# Fjoh_1410 (PKD domain containing protein), Flavobacterium johnsoniae

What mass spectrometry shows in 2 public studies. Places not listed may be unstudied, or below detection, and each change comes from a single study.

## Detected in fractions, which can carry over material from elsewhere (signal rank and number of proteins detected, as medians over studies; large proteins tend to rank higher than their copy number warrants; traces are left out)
- cultured cells, culture medium  #21 of 1200 (1 study)
- cultured cells, membranes  #420 of 1700 (2 studies, 340 to 500)
- cultured cells, soluble fraction  #660 of 2400 (1 study)